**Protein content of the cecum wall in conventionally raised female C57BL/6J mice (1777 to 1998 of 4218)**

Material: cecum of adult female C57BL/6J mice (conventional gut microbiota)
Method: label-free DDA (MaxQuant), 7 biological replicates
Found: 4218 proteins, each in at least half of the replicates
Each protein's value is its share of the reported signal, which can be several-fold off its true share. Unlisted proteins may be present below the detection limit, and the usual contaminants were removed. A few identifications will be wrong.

Serine/threonine-protein phosphatase CPPED1 (Cpped1): 35 ppm; Casein kinase I isoform alpha (Csnk1a1): 35 ppm; Immunoglobulin J chain (Jchain): 35 ppm; Serine/threonine-protein phosphatase 6 catalytic subunit (Ppp6c): 35 ppm; Cleavage and polyadenylation specificity factor subunit 6 (Cpsf6): 35 ppm; Golgi phosphoprotein 3-like (Golph3l): 34 ppm; Histone H2A type 2-C (H2ac20/Hist2h2aa1): 34 ppm; Cell division cycle and apoptosis regulator protein 1 (Ccar1): 34 ppm; Guanine nucleotide-binding protein G(q) subunit alpha (Gnaq): 34 ppm; Metastasis-associated protein MTA2 (Mta2): 34 ppm; Eukaryotic translation initiation factor 1A (Eif1a): 34 ppm; Chromogranin-A (Chga): 34 ppm; BAR/IMD domain-containing adapter protein 2-like 1 (Baiap2l1): 34 ppm; Tubulin-specific chaperone A (Tbca): 34 ppm; Sorting nexin-12 (Snx12): 34 ppm; DnaJ homolog subfamily B member 4 (Dnajb4): 34 ppm; Methionine aminopeptidase 2 (Metap2): 34 ppm; ADP-ribosylation factor-like protein 8B (Arl8b): 34 ppm; Chymotrypsin-like elastase family member 2A (Cela2a): 33 ppm; Phenazine biosynthesis-like domain-containing protein 2 (Pbld2): 33 ppm; Dehydrogenase/reductase SDR family member 7B (Dhrs7b): 33 ppm; Syntenin-2 (Sdcbp2): 33 ppm; Single-stranded DNA-binding protein, mitochondrial (Ssbp1): 33 ppm; Crk-like protein (Crkl): 33 ppm; Small ribosomal subunit protein mS29 (Dap3): 33 ppm; Transmembrane 9 superfamily member 4 (Tm9sf4): 33 ppm.
PHD finger-like domain-containing protein 5A (Phf5a): 33 ppm; Transcription elongation factor A protein 1 (Tcea1): 33 ppm; RNA cytosine C(5)-methyltransferase NSUN2 (Nsun2): 33 ppm; Ubiquitin carboxyl-terminal hydrolase isozyme L5 (Uchl5): 33 ppm; H/ACA ribonucleoprotein complex subunit DKC1 (Dkc1): 33 ppm; Beta-1,3-galactosyl-O-glycosyl-glycoprotein beta-1,6-N-acetylglucosaminyltransferase 3 (Gcnt3): 33 ppm; Arpin (Arpin): 33 ppm; Myoferlin (Myof): 33 ppm; Translin (Tsn): 33 ppm; Lysosome membrane protein 2 (Scarb2): 33 ppm; NHL repeat-containing protein 2 (Nhlrc2): 33 ppm; Choline-phosphate cytidylyltransferase A (Pcyt1a): 33 ppm; Short/branched chain specific acyl-CoA dehydrogenase, mitochondrial (Acadsb): 33 ppm; Regulator of microtubule dynamics protein 3 (Rmdn3): 33 ppm; Cytochrome c oxidase subunit 1 (Mtco1): 33 ppm; Spermidine synthase (Srm): 33 ppm; Core histone macro-H2A.2 (Macroh2a2): 32 ppm; Nuclear autoantigenic sperm protein (Nasp): 32 ppm; Eukaryotic translation initiation factor 3 subunit K (Eif3k): 32 ppm; Biogenesis of lysosome-related organelles complex 1 subunit 5 (Bloc1s5): 32 ppm, found in 4 of 7; FERM, ARHGEF and pleckstrin domain-containing protein 1 (Farp1): 32 ppm; DnaJ homolog subfamily C member 7 (Dnajc7): 32 ppm; Putative hydrolase DDAH2 (Ddah2): 32 ppm; Trans-Golgi network integral membrane protein 1 (Tgoln1/Tgoln2): 32 ppm; Glycogen phosphorylase, muscle form (Pygm): 32 ppm; Peptidyl-tRNA hydrolase 2, mitochondrial (Ptrh2): 32 ppm.
CD151 antigen (Cd151): 32 ppm; Ran-binding protein 3 (Ranbp3): 32 ppm; Ig gamma-2A chain C region secreted form (P01864): 32 ppm; Complement factor D (Cfd): 32 ppm; Carbonic anhydrase 12 (Ca12): 32 ppm; Ig kappa chain V-II region 26-10 (P01631): 32 ppm; AP-3 complex subunit beta-1 (Ap3b1): 32 ppm; V-type proton ATPase subunit H (Atp6v1h): 32 ppm; Deoxyribose-phosphate aldolase (Dera): 32 ppm; Mannose-1-phosphate guanylyltransferase regulatory subunit alpha (Gmppa): 32 ppm; Ankyrin repeat and SAM domain-containing protein 4B (Anks4b): 32 ppm; Fucose mutarotase (Fuom): 32 ppm; Acyl-coenzyme A thioesterase 13 (Acot13): 32 ppm; Non-histone chromosomal protein HMG-14 (Hmgn1): 31 ppm; Tumor necrosis factor receptor type 1-associated DEATH domain protein (Tradd): 31 ppm; NADH dehydrogenase [ubiquinone] 1 beta subcomplex subunit 6 (Ndufb6): 31 ppm; Stromal cell-derived factor 2-like protein 1 (Sdf2l1): 31 ppm; Acidic leucine-rich nuclear phosphoprotein 32 family member E (Anp32e): 31 ppm; U1 small nuclear ribonucleoprotein C (Snrpc): 31 ppm; Integrin alpha-3 (Itga3): 31 ppm; Syntaxin-binding protein 3 (Stxbp3): 31 ppm; Small ribosomal subunit protein eS27-like (Rps27l): 31 ppm; Calcium/calmodulin-dependent protein kinase type 1D (Camk1d): 31 ppm; Ribosomal protein eL22-like 1 (Rpl22l1): 31 ppm; Tubulin--tyrosine ligase-like protein 12 (Ttll12): 31 ppm; 26S proteasome non-ATPase regulatory subunit 9 (Psmd9): 31 ppm.
Galactose-3-O-sulfotransferase 2 (Gal3st2): 31 ppm; Kinectin (Ktn1): 31 ppm; NADH dehydrogenase [ubiquinone] 1 beta subcomplex subunit 1 (Ndufb1): 31 ppm; N-alpha-acetyltransferase 25, NatB auxiliary subunit (Naa25): 30 ppm; Stromal membrane-associated protein 1 (Smap1): 30 ppm; Guanine nucleotide-binding protein subunit alpha-13 (Gna13): 30 ppm; Prostaglandin E synthase 2 (Ptges2): 30 ppm; Protein DDI1 homolog 2 (Ddi2): 30 ppm; Sialate O-acetylesterase (Siae): 30 ppm; Hormone-sensitive lipase (Lipe): 30 ppm; Tensin-3 (Tns3): 30 ppm; COP9 signalosome complex subunit 3 (Cops3): 30 ppm; Isoamyl acetate-hydrolyzing esterase 1 homolog (Iah1): 30 ppm; c-Myc-binding protein (Mycbp): 30 ppm; Transcription factor A, mitochondrial (Tfam): 30 ppm; Importin subunit alpha-4 (Kpna3): 30 ppm; UBX domain-containing protein 1 (Ubxn1): 30 ppm; Proto-oncogene tyrosine-protein kinase Src (Src): 30 ppm; Endothelial differentiation-related factor 1 (Edf1): 30 ppm; N-alpha-acetyltransferase 15, NatA auxiliary subunit (Naa15): 30 ppm; Colipase (Clps): 30 ppm; Four and a half LIM domains protein 2 (Fhl2): 30 ppm; Guanylate kinase (Guk1): 30 ppm; GTP-binding protein 1 (Gtpbp1): 30 ppm; Tax1-binding protein 3 (Tax1bp3): 30 ppm; Thiamine pyrophosphokinase 1 (Tpk1): 30 ppm.
SAFB-like transcription modulator (Sltm): 30 ppm; E3 ubiquitin-protein ligase HECTD3 (Hectd3): 30 ppm; Myosin-10 (Myh10): 29 ppm; MICOS complex subunit MIC13 (Micos13): 29 ppm; Protein Noxp20 (Fam114a1): 29 ppm; Serine hydrolase-like protein (Serhl): 29 ppm; Eosinophil cationic protein 2 (Ear2): 29 ppm; Mitochondrial import inner membrane translocase subunit Tim9 (Timm9): 29 ppm; PC4 and SFRS1-interacting protein (Psip1): 29 ppm; PRA1 family protein 3 (Arl6ip5): 29 ppm; Septin-6 (Septin6): 29 ppm; Apolipoprotein A-II (Apoa2): 29 ppm, found in 6 of 7; GDH/6PGL endoplasmic bifunctional protein (H6pd): 29 ppm; Bcl-2-like protein 13 (Bcl2l13): 29 ppm; MICOS complex subunit Mic26 (Apoo): 29 ppm; Tyrosine-protein kinase CSK (Csk): 29 ppm; Metaxin-1 (Mtx1): 29 ppm; Protein tyrosine phosphatase type IVA 2 (Ptp4a2): 29 ppm; Titin (Ttn): 29 ppm; 2',3'-cyclic-nucleotide 3'-phosphodiesterase (Cnp): 29 ppm; Chromobox protein homolog 5 (Cbx5): 29 ppm; Ribosomal L1 domain-containing protein 1 (Rsl1d1): 28 ppm; Poly(U)-binding-splicing factor PUF60 (Puf60): 28 ppm; (3R)-3-hydroxyacyl-CoA dehydrogenase (Hsd17b8): 28 ppm; Protein PRRC1 (Prrc1): 28 ppm; Calcium/calmodulin-dependent protein kinase type II subunit gamma (Camk2g): 28 ppm.
Aldo-keto reductase family 1 member B7 (Akr1b7): 28 ppm; 3-oxoacyl-[acyl-carrier-protein] synthase, mitochondrial (Oxsm): 28 ppm; Protein phosphatase 1A (Ppm1a): 28 ppm; 2'-5'-oligoadenylate synthase 1A (Oas1a): 28 ppm; Afadin (Afdn): 28 ppm; Muscleblind-like protein 1 (Mbnl1): 28 ppm; Protein SCO1 homolog, mitochondrial (Sco1): 28 ppm; Proteolipid protein 2 (Plp2): 28 ppm, found in 5 of 7; Alpha-mannosidase 2 (Man2a1): 28 ppm; ATP-dependent RNA helicase DDX3Y (Ddx3y): 28 ppm; Secretogranin-2 (Scg2): 28 ppm; BAG family molecular chaperone regulator 2 (Bag2): 28 ppm; Aldehyde dehydrogenase, cytosolic 1 (Aldh1a7): 28 ppm; FACT complex subunit SSRP1 (Ssrp1): 28 ppm; Cytoglobin (Cygb): 28 ppm; Importin-7 (Ipo7): 28 ppm; Large proline-rich protein BAG6 (Bag6): 28 ppm; Rho-related GTP-binding protein RhoC (Rhoc): 28 ppm; Metallothionein-2 (Mt2): 28 ppm; Glutathione S-transferase theta-2 (Gstt2): 28 ppm; Poly [ADP-ribose] polymerase 1 (Parp1): 28 ppm; ADP-ribosylation factor-like protein 6-interacting protein 1 (Arl6ip1): 28 ppm; Putative lipid scramblase CLPTM1 (Clptm1): 28 ppm; Signal recognition particle subunit SRP54 (Srp54): 28 ppm; Sister chromatid cohesion protein PDS5 homolog A (Pds5a): 28 ppm; NIF3-like protein 1 (Nif3l1): 28 ppm.
Pro-cathepsin H (Ctsh): 28 ppm; Mth938 domain-containing protein (Aamdc): 27 ppm; ERO1-like protein alpha (Ero1a): 27 ppm; U2 small nuclear ribonucleoprotein B'' (Snrpb2): 27 ppm; Cullin-3 (Cul3): 27 ppm; Splicing factor 3B subunit 4 (Sf3b4): 27 ppm; Serine/threonine-protein kinase MARK2 (Mark2): 27 ppm; RNA-binding protein 8A (Rbm8a): 27 ppm; Guanylate-binding protein 2 (Gbp2): 27 ppm; V-type proton ATPase subunit E 1 (Atp6v1e1): 27 ppm; Shootin-1 (Shtn1): 27 ppm; Phosphatidate cytidylyltransferase 2 (Cds2): 27 ppm; Erbin (Erbin): 27 ppm; Trans-1,2-dihydrobenzene-1,2-diol dehydrogenase (Dhdh): 27 ppm; Metallothionein-1 (Mt1): 27 ppm; Carbonyl reductase [NADPH] 2 (Cbr2): 27 ppm; Peroxiredoxin-like 2A (Prxl2a): 27 ppm; cGMP-dependent protein kinase 1 (Prkg1): 27 ppm; Ubiquilin-2 (Ubqln2): 27 ppm; Splicing factor 3A subunit 2 (Sf3a2): 27 ppm; Elongation factor G, mitochondrial (Gfm1): 27 ppm; Serine/arginine repetitive matrix protein 1 (Srrm1): 27 ppm; Rab-like protein 6 (Rabl6): 27 ppm, found in 6 of 7; Echinoderm microtubule-associated protein-like 4 (Eml4): 27 ppm; Ras-related C3 botulinum toxin substrate 2 (Rac2): 27 ppm; Proteasome subunit beta type-10 (Psmb10): 27 ppm, found in 6 of 7.
Small ribosomal subunit protein mS23 (Mrps23): 27 ppm; Programmed cell death protein 4 (Pdcd4): 27 ppm; NFU1 iron-sulfur cluster scaffold homolog, mitochondrial (Nfu1): 26 ppm; Cation-dependent mannose-6-phosphate receptor (M6pr): 26 ppm; Glycoprotein-N-acetylgalactosamine 3-beta-galactosyltransferase 1 (C1galt1): 26 ppm; WD repeat-containing protein 5 (Wdr5): 26 ppm; Translocon-associated protein subunit alpha (Ssr1): 26 ppm; Microtubule-associated protein 1B (Map1b): 26 ppm; Polyadenylate-binding protein 2 (Pabpn1): 26 ppm; Junctional adhesion molecule A (F11r): 26 ppm; Adenylyltransferase and sulfurtransferase MOCS3 (Mocs3): 26 ppm; Cytochrome c oxidase assembly factor 3 homolog, mitochondrial (Coa3): 26 ppm; Mitogen-activated protein kinase 13 (Mapk13): 26 ppm; Integrin alpha-V (Itgav): 26 ppm; Protein PRRC2C (Prrc2c): 26 ppm; N-myc-interactor (Nmi): 26 ppm; Protein argonaute-2 (Ago2): 26 ppm; D-glutamate cyclase, mitochondrial (Dglucy): 26 ppm; Alpha-N-acetylgalactosaminide alpha-2,6-sialyltransferase 6 (St6galnac6): 26 ppm; Glyoxalase domain-containing protein 5 (Glod5): 26 ppm; Vacuolar protein-sorting-associated protein 25 (Vps25): 26 ppm; Rab-3A-interacting protein (Rab3ip): 26 ppm, found in 5 of 7; Baculoviral IAP repeat-containing protein 1a (Naip1): 26 ppm; Pyruvate dehydrogenase protein X component, mitochondrial (Pdhx): 26 ppm; Methylosome protein WDR77 (Wdr77): 26 ppm; LIM domain-containing protein 1 (Limd1): 25 ppm.
Interferon regulatory factor 2-binding protein 2 (Irf2bp2): 25 ppm; Kunitz-type protease inhibitor 2 (Spint2): 25 ppm; Dynein light chain Tctex-type 1 (Dynlt1): 25 ppm; Choline transporter-like protein 1 (Slc44a1): 25 ppm; ADP-ribosylation factor-like protein 3 (Arl3): 25 ppm; Mitochondrial import inner membrane translocase subunit Tim8 A (Timm8a1): 25 ppm; Small ribosomal subunit protein mS39 (Ptcd3): 25 ppm; Interferon-inducible double-stranded RNA-dependent protein kinase activator A (Prkra): 25 ppm; Methylmalonyl-CoA epimerase, mitochondrial (Mcee): 25 ppm; GTPase IMAP family member 4 (Gimap4): 25 ppm; Glutaryl-CoA dehydrogenase, mitochondrial (Gcdh): 25 ppm; Small ribosomal subunit protein mS34 (Mrps34): 25 ppm; Radixin (Rdx): 25 ppm; Ig lambda-1 chain V region (P01723): 25 ppm, found in 6 of 7.